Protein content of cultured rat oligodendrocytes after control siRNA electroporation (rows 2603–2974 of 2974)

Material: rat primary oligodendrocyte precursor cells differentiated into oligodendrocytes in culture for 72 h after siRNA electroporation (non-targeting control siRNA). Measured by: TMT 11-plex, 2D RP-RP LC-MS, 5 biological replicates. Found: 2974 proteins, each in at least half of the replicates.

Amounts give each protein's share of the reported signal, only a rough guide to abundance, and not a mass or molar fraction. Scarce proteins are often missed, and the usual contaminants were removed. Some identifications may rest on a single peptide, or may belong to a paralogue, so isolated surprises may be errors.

Rank,Gene,Share (ppm)
2603,Pip4p1,7.8
2604,Slu7,7.8
2605,Dcun1d5,7.8
2606,Hat1,7.8
2607,Cdc42bpa,7.7
2608,Ckm,7.7
2609,Galk2,7.7
2610,Fgfr1op2,7.7
2611,Dpcd,7.6
2612,Scaf1,7.6
2613,Tbc1d12,7.5
2614,Pdk1,7.5
2615,Gtf2h2,7.4
2616,Rnf34,7.4
2617,Apba1,7.4
2618,Phka1,7.3
2619,Galm,7.3
2620,Numb,7.3
2621,Cyhr1,7.3
2622,Trim9,7.3
2623,Mturn,7.2
2624,Fer,7.2
2625,Tpmt,7.2
2626,Akt2,7.2
2627,Rnaseh2b,7.2
2628,Lipa,7.2
2629,Gpr37,7.2
2630,Agrn,7.2
2631,Cadm1,7.2
2632,Kat7,7.1
2633,Ppp1r37,7.1
2634,Igsf11,7.1
2635,Prkd2,7.1
2636,Usp46,7.1
2637,Becn1,7.1
2638,Patl1,6.9
2639,Lmf2,6.9
2640,Dnajc17,6.9
2641,Abhd10,6.9
2642,Armc9,6.9
2643,Gpat3,6.8
2644,Stk16,6.8
2645,Raf1,6.8
2646,Cacng4,6.8
2647,Crbn,6.8
2648,Coq3,6.7
2649,Keap1,6.7
2650,Ctdnep1,6.6
2651,Pomgnt2,6.6
2652,Anks1b,6.6
2653,Atcay,6.5
2654,Bod1,6.4
2655,Mecr,6.4
2656,Ralgds,6.4
2657,Snap47,6.4
2658,Fars2,6.3
2659,Fbxo3,6.3
2660,Gorab,6.3
2661,Cbr4,6.2
2662,Fxyd6,6.2
2663,Spns1,6.2
2664,Pnpla7,6.2
2665,Mea1,6.2
2666,Txnip,6.2
2667,Med22,6.1
2668,Ciao1,6.1
2669,Myh11,6.1
2670,Mettl26,6.1
2671,Gba2,6
2672,Uxs1,6
2673,Scaf8,6
2674,Ccdc51,6
2675,Mrpl30,5.9
2676,Acox3,5.9
2677,Cant1,5.9
2678,Fut9,5.9
2679,Hdac8,5.9
2680,Ubxn2b,5.9
2681,Lrrc4b,5.9
2682,Thg1l,5.8
2683,Tdrd3,5.8
2684,Sorbs2,5.8
2685,Map2k5,5.8
2686,Vgf,5.8
2687,Cyld,5.8
2688,Tor2a,5.8
2689,Trmt10a,5.7
2690,Nrcam,5.7
2691,Ints11,5.7
2692,Fn1,5.7
2693,Hspa1a,5.7
2694,Msra,5.7
2695,Slc4a8,5.7
2696,Usp30,5.7
2697,Erbb2,5.7
2698,Tyms,5.7
2699,Psen2,5.6
2700,Riox1,5.6
2701,Mterf4,5.6
2702,Mest,5.6
2703,Limk2,5.6
2704,Ppp1r14a,5.6
2705,Spin1,5.5
2706,Ndel1,5.5
2707,Appbp2,5.5
2708,Polr1b,5.5
2709,Eral1,5.5
2710,Cd151,5.5
2711,Nol10,5.4
2712,Klhdc2,5.4
2713,Tssc4,5.4
2714,Borcs6,5.4
2715,Arfip2,5.3
2716,Pik3r1,5.3
2717,Tanc1,5.3
2718,Emd,5.3
2719,Sfswap,5.2
2720,Fnbp1l,5.2
2721,Mrps10,5.2
2722,Dgat2,5.2
2723,Sike1,5.2
2724,Mcf2l,5.2
2725,Cnot6,5.2
2726,Pde3a,5.2
2727,Apaf1,5.1
2728,Serpine2,5.1
2729,Rab3ip,5.1
2730,Clu,5.1
2731,Gabbr1,5.1
2732,Atf2,5
2733,Stat5a,5
2734,Sh3rf1,5
2735,Ctu1,4.9
2736,Nt5c3b,4.9
2737,Nabp2,4.9
2738,Trpc3,4.9
2739,Ppm1e,4.9
2740,Isca1,4.8
2741,Tprkb,4.8
2742,Secisbp2,4.8
2743,Srek1,4.8
2744,Limd1,4.7
2745,Taf6,4.7
2746,Lztfl1,4.7
2747,Slc4a2,4.7
2748,Syngr2,4.7
2749,Slfn13,4.7
2750,Tmem177,4.6
2751,Pola1,4.6
2752,Egln1,4.6
2753,Reep4,4.6
2754,Synj2bp,4.6
2755,Wdr70,4.6
2756,Zhx1,4.5
2757,Slc23a2,4.5
2758,Senp7,4.5
2759,Acsf2,4.5
2760,Scg2,4.5
2761,Bin3,4.5
2762,Npl,4.5
2763,Tmem168,4.5
2764,Mkln1,4.5
2765,Fbxl15,4.5
2766,Crcp,4.4
2767,Stxbp2,4.4
2768,Ros1,4.4
2769,Rsl24d1,4.4
2770,Ugcg,4.4
2771,Yars2,4.4
2772,Uhrf1,4.3
2773,Mdga1,4.3
2774,Mtm1,4.3
2775,Ift56,4.3
2776,Med24,4.2
2777,Oas3,4.2
2778,Ankzf1,4.2
2779,Gemin2,4.2
2780,Cln8,4.2
2781,Cpsf4,4.2
2782,Bcat2,4.1
2783,Odf2,4.1
2784,B2m,4.1
2785,Glyctk,4.1
2786,Slc6a11,4.1
2787,Ncan,4
2788,Dlg4,4
2789,Wdr77,4
2790,Golph3l,4
2791,Sp1,4
2792,Pomk,4
2793,Abhd17a,4
2794,Kpna5,4
2795,Zkscan1,3.9
2796,Gpcpd1,3.9
2797,Epha8,3.9
2798,Naprt,3.9
2799,Trim26,3.9
2800,Rasa2,3.8
2801,Rnf130,3.8
2802,Nlrx1,3.8
2803,Pip4p2,3.8
2804,Mief1,3.8
2805,Stau2,3.8
2806,Taok2,3.8
2807,Cfap20,3.8
2808,Zfyve21,3.7
2809,Micall2,3.6
2810,Stat5b,3.6
2811,Vhl,3.6
2812,Imp4,3.5
2813,Zbtb7a,3.5
2814,Tbc1d14,3.5
2815,Katnal1,3.5
2816,Ophn1,3.5
2817,Enpp2,3.4
2818,Oplah,3.4
2819,Mrpl10,3.4
2820,Eri1,3.4
2821,C9orf72,3.4
2822,Suox,3.4
2823,Maob,3.3
2824,Psen1,3.3
2825,S100a1,3.3
2826,Coq7,3.3
2827,Prkg2,3.3
2828,Acad11,3.3
2829,Pla2g15,3.2
2830,Phaf1,3.2
2831,Lzts2,3.1
2832,Smim7,3.1
2833,Kctd5,3.1
2834,Sgip1,3.1
2835,Pabir1,3.1
2836,Yod1,3.1
2837,Ripor1,3.1
2838,Dhtkd1,3.1
2839,Nid2,3.1
2840,Nbr1,3.1
2841,Itgb3,3.1
2842,Mapkap1,3.1
2843,Ubac1,3
2844,Uxt,3
2845,Gne,3
2846,Smg9,3
2847,Ptov1,3
2848,Caskin1,2.9
2849,Pex5l,2.9
2850,Nrxn1,2.8
2851,Unc5b,2.8
2852,Tle4,2.8
2853,Sec22a,2.8
2854,Pxk,2.8
2855,Btd,2.8
2856,Znf622,2.8
2857,Dmd,2.8
2858,Cul7,2.7
2859,Ggcx,2.7
2860,Ddx59,2.6
2861,Impdh1,2.6
2862,Mphosph8,2.6
2863,Ric8b,2.6
2864,Eepd1,2.5
2865,Sft2d1,2.5
2866,Nr3c1,2.5
2867,Ift22,2.5
2868,Rnaseh2a,2.4
2869,Pus1,2.4
2870,Fbxw8,2.4
2871,Hdac4,2.4
2872,Gle1,2.4
2873,Gins4,2.4
2874,Slc4a4,2.4
2875,Yrdc,2.3
2876,Hgh1,2.3
2877,Znf148,2.3
2878,Slc25a15,2.2
2879,Mrrf,2.2
2880,St3gal4,2.2
2881,Nr2c2,2.2
2882,Cyp7b1,2.2
2883,Aldh1l1,2.2
2884,Znf354c,2.2
2885,Wls,2.2
2886,Ube2w,2.2
2887,Sorl1,2.1
2888,Gramd1a,2
2889,Cyb5r4,2
2890,Pomgnt1,2
2891,Gria3,2
2892,Tut1,2
2893,Col11a1,2
2894,Plscr3,2
2895,Them4,2
2896,Chlsn,2
2897,Tgfbr1,1.9
2898,Hcn2,1.9
2899,Prkd1,1.9
2900,Ralbp1,1.9
2901,Ttc39b,1.9
2902,Slc4a7,1.9
2903,Tmub2,1.8
2904,Rtf2,1.7
2905,Ecsit,1.7
2906,Znf652,1.7
2907,Ube2g1,1.7
2908,Ebag9,1.6
2909,Abcd1,1.6
2910,Wdsub1,1.6
2911,Oscp1,1.6
2912,Myadm,1.6
2913,Smad2,1.6
2914,Nek6,1.5
2915,Aldh1a2,1.5
2916,Vezt,1.5
2917,Grn,1.5
2918,Sirt1,1.5
2919,Col1a1,1.5
2920,Plk1,1.5
2921,Atxn3,1.4
2922,Gab2,1.4
2923,Atf6,1.4
2924,Nrxn2,1.3
2925,Ube2s,1.3
2926,Psmb10,1.3
2927,Aldh1a7,1.2
2928,Nradd,1.2
2929,Adamts1,1.2
2930,Q642A4,1.2
2931,Bloc1s6,1.2
2932,Dnmbp,1.1
2933,Pars2,1.1
2934,C1galt1c1,1.1
2935,Hpdl,1.1
2936,Hcfc2,1.1
2937,Pold2,1.1
2938,Sirt7,1
2939,Kalrn,1
2940,Pola2,0.97
2941,Fbxw5,0.94
2942,Kdm3a,0.91
2943,Acbd4,0.88
2944,Ntm,0.86
2945,Tent2,0.86
2946,Tcn2,0.86
2947,Pex11a,0.84
2948,Tle3,0.8
2949,Notch2,0.77
2950,Ntrk2,0.77
2951,Abcc1,0.7
2952,Trnau1ap,0.63
2953,Dxo,0.61
2954,Myh6,0.6
2955,Snx24,0.59
2956,Ptk2b,0.59
2957,Exoc6,0.59
2958,Pigl,0.55
2959,Kazn,0.52
2960,Wdr35,0.51
2961,Smad3,0.5
2962,Atp2b2,0.45
2963,Cryl1,0.45
2964,Tdp1,0.45
2965,Nbn,0.43
2966,Zfyve26,0.36
2967,Smpd3,0.34
2968,Gsta3,0.32
2969,Mical1,0.3
2970,Mapk8,0.28
2971,Camk2a,0.2
2972,Pde4d,0.14
2973,Katna1,0.093
2974,Nefh,0.064